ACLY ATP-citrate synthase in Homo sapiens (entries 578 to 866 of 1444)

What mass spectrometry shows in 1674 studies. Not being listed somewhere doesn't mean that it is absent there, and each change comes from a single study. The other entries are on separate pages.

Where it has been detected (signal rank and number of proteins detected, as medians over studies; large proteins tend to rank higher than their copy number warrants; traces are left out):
• mobilized peripheral blood CD34+ cells; no. 620 of 8300 (1 study)
• small airway; no. 350 of 2600 (1 study)
• HMC3 cells; no. 620 of 8100 (2 studies, 78 to 1200)
• endothelial colony forming cells; no. 630 of 8300 (1 study)
• BT-20 cells; no. 540 of 6000 (2 studies, 300 to 780)
• thymus; no. 390 of 3100 (1 study)
• NCI-H292 cells; no. 310 of 2000 (1 study)
• iPSC-derived astrocytes; no. 580 of 6800 (4 studies, 260 to 1300)
• glioblastoma; no. 410 of 3400 (8 studies, middle half 190 to 570)
• epithelial cells; no. 380 of 2900 (1 study)
• PANC-1 and stellate cell co-culture; no. 330 of 2200 (1 study)
• bone marrow; no. 440 of 3800 (2 studies, 180 to 700)
• HCC827 cells; no. 480 of 4500 (2 studies, 20 to 930)
• A431 cells; no. 560 of 6200 (4 studies, 230 to 950)
• CD8+ T cells; no. 350 of 2400 (4 studies, 210 to 450)
• cytotrophoblast progenitor cells; no. 390 of 2900 (1 study)
• uterine fluid; no. 360 of 2400 (1 study)
• cerebral cortex; no. 540 of 5500 (5 studies, 500 to 970)
• HGEK-16 gingival keratinocytes (Homo sapiens with Aggregatibacter actinomycetemcomitans); no. 420 of 3300 (1 study)
• BeWo b30 cells; no. 460 of 4000 (1 study)
• honeycomb cyst airway; no. 440 of 3500 (1 study)
• H1688 cells; no. 340 of 2200 (1 study)
• pancreas; no. 440 of 3600 (6 studies, 280 to 710)
• A375R cells; no. 560 of 5600 (1 study)
• SU.86.86 cells; no. 670 of 7900 (1 study)
• thrombus; no. 320 of 1800 (2 studies, 190 to 440)
• intestinal organoids; no. 260 of 1200 (2 studies, 170 to 360)
• SiHa cells; no. 290 of 1400 (1 study)
• colorectal tumor; no. 490 of 4000 (5 studies, 350 to 870)
• prefrontal cortex; no. 310 of 1600 (3 studies, 280 to 620)
• HGEK-16 gingival keratinocytes (Homo sapiens with Aggregatibacter aphrophilus); no. 440 of 3300 (1 study)
• liver spheroids; no. 470 of 3700 (2 studies, 370 to 570)
• blood; no. 240 of 950 (3 studies, 99 to 240)
• NT2 cells; no. 600 of 6100 (2 studies, 380 to 830)
• induced regulatory T cells; no. 460 of 3500 (1 study)
• MFM223 and MDA-MB-231 cells; no. 650 of 6900 (1 study)
• paraganglioma; no. 460 of 3500 (1 study)
• NLF cells; no. 470 of 3600 (1 study)
• SNU-387 cells; no. 620 of 6300 (2 studies, 580 to 670)
• Huh-7 Lunet cells; no. 410 of 2700 (1 study)
• cerebral thrombus; no. 180 of 530 (1 study)
• CD4+ T cells; no. 570 of 5200 (4 studies, 230 to 1400)
• intermediate monocytes; no. 510 of 4100 (1 study)
• pancreatic tumor; no. 560 of 5100 (4 studies, 320 to 700)
• intrahepatic cholangiocarcinoma cell lines; no. 410 of 2700 (1 study)
• HGEK-16 gingival keratinocytes (Homo sapiens with Aggregatibacter aphrophilus with Aggregatibacter actinomycetemcomitans); no. 460 of 3300 (1 study)
• exocrine pancreas; no. 610 of 5800 (2 studies, 540 to 690)
• neural stem cell spheroids; no. 420 of 2600 (1 study)
• SW48 cells; no. 480 of 3400 (1 study)
• sperm; no. 420 of 2600 (9 studies, middle half 300 to 570)
• craniopharyngioma; no. 500 of 3600 (1 study)
• monocyte-derived dendritic cells; no. 380 of 2100 (1 study)
• LGG275 astrocytoma cells; no. 600 of 5300 (1 study)
• HGEK-16 gingival keratinocytes; no. 460 of 3100 (1 study)
• glioblastoma stem cells; no. 450 of 2900 (2 studies, 89 to 810)
• NBL-S cells; no. 520 of 3900 (1 study)
• hESC-derived organoids; no. 700 of 7200 (1 study)
• SEM cells; no. 750 of 8100 (1 study)
• memory T cells; no. 620 of 5500 (1 study)
• breast cell lines; no. 410 of 2300 (1 study)
• NCI-H23 cells; no. 630 of 5400 (2 studies, 470 to 790)
• LN-229 cells; no. 380 of 2000 (2 studies)
• SNU-475 cells; no. 280 of 1000 (1 study)
• semen; no. 310 of 1300 (2 studies, 250 to 360)
• medulla oblongata; no. 470 of 2900 (1 study)
• transplanted colon organoids; no. 600 of 4700 (1 study)
• BT40 cells; no. 590 of 4600 (1 study)
• breast; no. 570 of 4200 (4 studies, 260 to 1000)
• brainstem; no. 560 of 4000 (1 study)
• head and neck squamous cell carcinoma tumor; no. 850 of 9200 (1 study)
• telencephalic organoids; no. 680 of 5900 (1 study)
• pelvis bone marrow; no. 660 of 5500 (1 study)
• hippocampus; no. 570 of 4100 (3 studies, 370 to 940)
• HCC1937 cells; no. 570 of 4100 (1 study)
• NP/inner annulus fibrosus; no. 280 of 990 (1 study)
• H1975 cells; no. 490 of 3000 (1 study)
• sonicate fluid; no. 390 of 1900 (2 studies, 350 to 430)
• mature monocyte-derived dendritic cells (Homo sapiens with human herpesvirus 1); no. 550 of 3800 (1 study)
• QH cells; no. 540 of 3500 (1 study)
• C3A cells; no. 530 of 3400 (1 study)
• germinal vesicle oocytes; no. 710 of 6000 (1 study)
• nasal epithelium ALI culture (Homo sapiens with Severe acute respiratory syndrome coronavirus 2); no. 600 of 4300 (1 study)
• iPSC-derived cardioids; no. 620 of 4600 (1 study)
• iPSC-derived midbrain progenitor cells; no. 750 of 6700 (1 study)
• CD3+ T cells; no. 510 of 3100 (1 study)
• neuroblastoma cells; no. 360 of 1600 (3 studies, 190 to 490)
• SCC61 cells; no. 530 of 3300 (1 study)
• PEO1 cells; no. 740 of 6300 (1 study)
• MUTZ-3 cells; no. 600 of 4200 (1 study)
• choroid plexus organoids; no. 740 of 6300 (1 study)
• diffuse intrinsic pontine glioma cells; no. 480 of 2600 (1 study)
• AMO-1 cells; no. 590 of 3900 (2 studies, 560 to 610)
• MDA-MB-435 cells; no. 420 of 2000 (1 study)
• meningioma; no. 380 of 1600 (2 studies, 370 to 380)
• intestine; no. 480 of 2600 (1 study)
• OMM2.5 cells; no. 540 of 3400 (1 study)
• glioblastoma tumor; no. 530 of 3100 (1 study)
• lymph node perfusate; no. 360 of 1500 (1 study)
• epithelium overlying fibroblastic foci; no. 480 of 2500 (1 study)
• regulatory T cells; no. 530 of 3100 (1 study)
• breast tumor; no. 580 of 3700 (8 studies, middle half 310 to 900)
• H292 cells; no. 390 of 1700 (1 study)
• RH36 cells; no. 620 of 4300 (1 study)
• endometrial organoids; no. 310 of 1100 (1 study)
• skull bone marrow; no. 630 of 4300 (1 study)
• N/TERT-1 keratinocytes; no. 810 of 6900 (1 study)
• lung; no. 550 of 3200 (10 studies, middle half 340 to 710)
• prostate; no. 490 of 2500 (4 studies, 240 to 720)
• 2-cell embryo; no. 760 of 6100 (1 study)
• monocyte-derived macrophages; no. 610 of 3900 (10 studies, middle half 270 to 810)
• HMEC-1 cells; no. 570 of 3300 (1 study)
• brain; no. 680 of 4700 (5 studies, 440 to 840)
• pelvis; no. 730 of 5400 (1 study)
• myotubes; no. 500 of 2500 (3 studies, 220 to 920)
• testis; no. 620 of 3900 (2 studies, 210 to 1000)
• oral squamous cell carcinoma tissue; no. 410 of 1700 (1 study)
• pancreatic stroma; no. 450 of 2000 (1 study)
• HEK293T cells (Homo sapiens with Human immunodeficiency virus 2); no. 290 of 820 (1 study)
• vertebra; no. 770 of 5700 (1 study)
• cerebellar cortex; no. 390 of 1500 (1 study)
• naive T cells; no. 750 of 5400 (1 study)
• 451Lu cells; no. 640 of 4000 (1 study)
• hepatocyte-like cells; no. 580 of 3300 (1 study)
• nasal epithelium ALI culture; no. 670 of 4300 (1 study)
• infrarenal aorta; no. 500 of 2300 (1 study)
• skull; no. 670 of 4200 (2 studies, 620 to 720)
• kidney; no. 580 of 3200 (7 studies, 220 to 1100)
• LN-18 cells; no. 490 of 2300 (1 study)
• iPSC-derived cardiomyocytes; no. 710 of 4600 (8 studies, middle half 250 to 920)
• sensorimotor cortex; no. 600 of 3200 (1 study)
• maternal-fetal contact region; no. 370 of 1200 (1 study)
• ventricular zone; no. 540 of 2600 (1 study)
• stem cell-derived islets; no. 730 of 4700 (1 study)
• temporal cortex; no. 740 of 4800 (2 studies, 580 to 900)
• cerebellum; no. 660 of 3700 (5 studies, 220 to 840)
• H1944 cells; no. 560 of 2700 (1 study)
• thoracic aorta; no. 890 of 6800 (1 study)
• SQ20B cells; no. 620 of 3200 (1 study)
• spleen; no. 620 of 3200 (1 study)
• tumor-associated macrophages; no. 750 of 4700 (2 studies, 310 to 1200)
• double-positive cells; no. 840 of 5800 (1 study)
• oral squamous cell carcinoma; no. 750 of 4600 (1 study)
• CaOV3 cells; no. 790 of 5000 (1 study)
• placenta; no. 450 of 1600 (3 studies, 290 to 660)
• dentate gyrus; no. 790 of 4900 (1 study)
• substantia nigra; no. 640 of 3200 (4 studies, 220 to 950)
• gastric tumor tissue; no. 440 of 1500 (1 study)
• adrenal medulla; no. 560 of 2400 (1 study)
• EBC-1 cells; no. 800 of 5000 (2 studies, 670 to 930)
• frontal cortex; no. 680 of 3500 (6 studies, 340 to 900)
• colon mucosa; no. 700 of 3700 (4 studies, 580 to 800)
• OE33 cells; no. 770 of 4600 (2 studies, 770 to 780)
• pancreatic ductal adenocarcinoma xenograft (Homo sapiens with Mus musculus); no. 610 of 2800 (1 study)
• seminal plasma; no. 320 of 780 (1 study)
• retina; no. 740 of 4100 (2 studies, 190 to 1300)
• bone marrow plasma cells; no. 820 of 4900 (2 studies, 170 to 1500)
• Purkinje cells; no. 680 of 3400 (1 study)
• breast milk; no. 250 of 460 (1 study)
• MSTO-211H spheroids; no. 220 of 360 (1 study)
• drain fluid; no. 450 of 1500 (1 study)
• bronchoalveolar lavage fluid; no. 500 of 1800 (3 studies, 360 to 750)
• motor cortex; no. 650 of 3000 (1 study)
• white matter; no. 530 of 2000 (6 studies, 160 to 750)
• middle temporal gyrus; no. 680 of 3200 (1 study)
• HepaRG cells; no. 560 of 2200 (3 studies, 280 to 650)
• neurons; no. 910 of 5800 (1 study)
• induced hepatocytes; no. 920 of 5900 (1 study)
• RT-112 cells; no. 610 of 2600 (2 studies, 130 to 1100)
• iPSC-derived midbrain dopaminergic neurons; no. 1000 of 6800 (2 studies, 300 to 1700)
• tumor interstitial fluid; no. 450 of 1400 (2 studies, 240 to 660)
• femoral artery; no. 740 of 3600 (1 study)
• ileum; no. 730 of 3500 (1 study)
• NIH:OVCAR-3 cells; no. 860 of 4900 (1 study)
• lung adenocarcinoma cells; no. 920 of 5600 (3 studies, 750 to 1400)
• blastocyst; no. 930 of 5800 (1 study)
• vertebra bone marrow; no. 910 of 5400 (1 study)
• olfactory bulb; no. 680 of 3000 (2 studies, 550 to 820)
• conventional CD4+ T cells; no. 680 of 3000 (1 study)
• HFE145 cells; no. 610 of 2400 (1 study)
• right atrium; no. 900 of 5200 (2 studies, 700 to 1100)
• frontal lobe; no. 680 of 3000 (1 study)
• carotid atherosclerotic plaque; no. 690 of 3000 (2 studies, 490 to 890)
• OVCAR-3 cells; no. 1200 of 8700 (2 studies, 610 to 1700)
• 1411H cells; no. 580 of 2100 (1 study)
• hepatocyte spheroids; no. 720 of 3200 (3 studies, 400 to 810)
• meninges; no. 670 of 2800 (2 studies, 610 to 730)
• parietal cortex; no. 770 of 3700 (1 study)
• iris; no. 670 of 2800 (1 study)
• dorsolateral prefrontal cortex; no. 680 of 2800 (1 study)
• terminal ileum; no. 500 of 1500 (1 study)
• occipital cortex; no. 800 of 3800 (1 study)
• pancreatic tumor epithelium; no. 730 of 3200 (1 study)
• kidney stone; no. 260 of 400 (1 study)
• distal colon; no. 520 of 1600 (1 study)
• CuFi-5 cells; no. 790 of 3700 (1 study)
• lung alveoli; no. 540 of 1700 (1 study)
• leukocytes; no. 390 of 880 (1 study)
• ascending colon; no. 630 of 2300 (1 study)
• liver metastasis; no. 1100 of 7000 (1 study)
• jejunal enterocytes; no. 1100 of 6200 (1 study)
• brain organoids (Homo sapiens with Oropouche virus); no. 970 of 5200 (1 study)
• colon; no. 890 of 4300 (8 studies, middle half 630 to 1100)
• esophagus; no. 720 of 2800 (6 studies, 320 to 1500)
• liver; no. 940 of 4700 (21 studies, middle half 850 to 1300)
• visceral adipose tissue; no. 660 of 2300 (3 studies, 510 to 810)
• ReN-derived astrocytes; no. 670 of 2300 (1 study)
• tonsil; no. 850 of 3600 (2 studies, 800 to 890)
• colon goblet cells; no. 1200 of 6800 (1 study)
• upper respiratory tract swabs (Homo sapiens with Severe acute respiratory syndrome coronavirus 2); no. 490 of 1200 (1 study)
• bile; no. 640 of 2000 (2 studies, 280 to 1000)
• adrenal gland; no. 1100 of 6300 (3 studies, 560 to 1200)
• alveoli; no. 530 of 1400 (1 study)
• gastric tumor tissue immune cells; no. 580 of 1600 (1 study)
• peripheral nerve; no. 300 of 450 (1 study)
• temporal lobe; no. 880 of 3800 (1 study)
• alveolar type 2 epithelial cells; no. 740 of 2600 (1 study)
• amnion; no. 670 of 2100 (1 study)
• infected red blood cells (Plasmodium falciparum with Homo sapiens); no. 640 of 1900 (1 study)
• amniotic fluid cells; no. 690 of 2200 (2 studies, 380 to 1000)
• mitral valve; no. 810 of 3000 (1 study)
• vestibular schwannoma; no. 350 of 530 (1 study)
• thyroid gland; no. 960 of 4100 (2 studies, 860 to 1100)
• surgical drain fluid; no. 620 of 1700 (1 study)
• saliva (microbial community with Homo sapiens); no. 560 of 1400 (1 study)
• proximal colon; no. 610 of 1600 (1 study)
• circulating osteoprogenitor cells; no. 830 of 2900 (1 study)
• iPSC-derived skeletal muscle cells; no. 530 of 1200 (1 study)
• esophageal epithelium; no. 780 of 2500 (1 study)
• umbilical cord blood; no. 730 of 2200 (1 study)
• left atrium; no. 1100 of 5300 (1 study)
• skin; no. 920 of 3400 (11 studies, middle half 390 to 1200)
• carotid artery; no. 730 of 2200 (1 study)
• embryo; no. 540 of 1200 (1 study)
• colon submucosa/wall; no. 860 of 3000 (1 study)
• jejunal mucosa; no. 1300 of 6400 (1 study)
• patient-derived glioblastoma cells; no. 1000 of 4100 (1 study)
• chorionic villi; no. 540 of 1100 (2 studies, 420 to 650)
• stratum corneum; no. 940 of 3500 (1 study)
• air-liquid interface bronchial epithelial cultures (Homo sapiens with Rhinovirus C); no. 700 of 1900 (1 study)
• differentiated SH-SY5Y cells; no. 580 of 1300 (1 study)
• gingival crevicular fluid (Homo sapiens with microbial community); no. 810 of 2500 (1 study)
• OVSAHO cells; no. 1200 of 5000 (1 study)
• heart left ventricle; no. 1200 of 5500 (3 studies, 750 to 1800)
• pancreatic tumor stroma; no. 730 of 1900 (1 study)
• skin tumor; no. 1400 of 6500 (1 study)
• OV231 cells; no. 1400 of 7200 (1 study)
• amygdala; no. 710 of 1700 (1 study)
• sweat; no. 520 of 920 (2 studies)
• OE19 cells; no. 990 of 3200 (1 study)
• nasal secretions; no. 650 of 1400 (1 study)
• primary hepatocytes; no. 1200 of 4900 (3 studies, 1100 to 1200)
• vertebral bone marrow; no. 490 of 760 (1 study)
• cardiac organoids; no. 1300 of 5200 (2 studies, 960 to 1600)
• temporal artery; no. 1200 of 4200 (1 study)
• fibroblastic foci; no. 800 of 2000 (2 studies, 710 to 900)
• glomeruli; no. 720 of 1600 (3 studies, 500 to 1200)
• occipital artery; no. 1200 of 4200 (1 study)
• endometrium; no. 1200 of 4000 (1 study)
• anterior lens capsule; no. 1400 of 5500 (1 study)
• high-grade glioma; no. 1100 of 3500 (2 studies)
• MKN45 cells; no. 930 of 2400 (1 study)
• melanoma tumor; no. 990 of 2700 (1 study)
• saliva; no. 530 of 770 (1 study)
• pancreatic ductal adenocarcinoma cells; no. 730 of 1400 (1 study)
• inner annulus fibrosus; no. 600 of 970 (1 study)
• Huh7 cells (Homo sapiens with Zika virus); no. 830 of 1800 (1 study)
• HBLAK cells; no. 960 of 2400 (1 study)
• HCT-15 cells; no. 1500 of 5900 (2 studies, 240 to 2800)
• hepatocytes; no. 1200 of 3500 (7 studies, 880 to 2000)
• urinary bladder; no. 1300 of 4600 (1 study)
• Huh7 cells (Homo sapiens with Dengue virus); no. 840 of 1800 (1 study)
• small intestine epithelium; no. 590 of 890 (1 study)
• NUGC-4 cells; no. 960 of 2300 (1 study)
• Huh7 cells (Homo sapiens with Poliovirus); no. 840 of 1800 (1 study)
• trigeminal ganglion; no. 950 of 2300 (1 study)
• sputum; no. 940 of 2200 (2 studies, 710 to 1200)
• tear fluid; no. 1100 of 3100 (4 studies, 470 to 1600)
• teratoma; no. 1200 of 3400 (1 study)
• kidney organoids; no. 1300 of 3800 (2 studies, 1200 to 1300)
• soleus muscle; no. 1200 of 3600 (1 study)
• mammary xenograft tumor (Homo sapiens with Mus musculus); no. 1900 of 8100 (1 study)
• outer annulus fibrosus; no. 810 of 1500 (1 study)
• glomerulus; no. 910 of 1900 (3 studies, 500 to 1600)
• skeletal muscle fibers; no. 1000 of 2400 (3 studies, 870 to 1400)
• aortic valve; no. 1300 of 3800 (1 study)
• olfactory mucosa; no. 1300 of 3300 (1 study)
• MDA-MB-436 cells; no. 880 of 1600 (1 study)
• subcutaneous adipose tissue; no. 1200 of 3100 (4 studies, 870 to 1800)
• ovary; no. 1300 of 3600 (2 studies)